Tc00.1047053509791.160 Nucleoporin in Trypanosoma cruzi [Q4DNI1]

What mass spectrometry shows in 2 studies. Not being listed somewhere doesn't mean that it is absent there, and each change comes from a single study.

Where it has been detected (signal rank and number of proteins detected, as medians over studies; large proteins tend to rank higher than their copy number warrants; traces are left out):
* epimastigotes — rank 2700 of 7500 (1 study)
* amastigotes — rank 2600 of 4700 (1 study)

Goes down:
* Trypanosoma cruzi Sylvio X10 cell culture-derived trypomastigotes from infected H9-C2 cardiomyocyte cultures vs Trypanosoma cruzi Sylvio X10 epimastigotes from axenic culture | cell-derived trypomastigotes vs epimastigotes | 1.4-fold (n=4)